Equus caballus DPYSL3, Dihydropyrimidinase like 3

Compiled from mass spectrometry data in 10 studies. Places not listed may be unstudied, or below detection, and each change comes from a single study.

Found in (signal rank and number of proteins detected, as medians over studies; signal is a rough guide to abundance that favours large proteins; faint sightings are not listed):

- myofibroblasts [no. 44 of 3200 (1 study)]
- endometrium [no. 80 of 2000 (1 study)]
- common digital extensor tendon [no. 180 of 3800 (1 study)]
- deep digital flexor tendon [no. 180 of 3900 (1 study)]
- right atrium [no. 180 of 3900 (2 studies, 150 to 210)]
- dental pulp [no. 87 of 880 (1 study)]
- superficial digital flexor tendon [no. 240 of 4600 (1 study)]
- left atrium [no. 270 of 3100 (3 studies, 230 to 370)]
- left ventricle [no. 320 of 3600 (2 studies, 260 to 380)]
- right ventricle [no. 390 of 4600 (1 study)]
- articular cartilage [no. 680 of 3000 (1 study)]
- synovial fluid [no. 380 of 670 (1 study)]

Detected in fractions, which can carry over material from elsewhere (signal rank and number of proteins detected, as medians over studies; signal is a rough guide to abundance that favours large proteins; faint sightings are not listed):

- myofibroblasts, culture medium [no. 77 of 610 (1 study)]
- superficial digital flexor tendon, interfascicular matrix [no. 71 of 370 (1 study)]
- co-culture, culture medium [no. 99 of 600 (1 study)]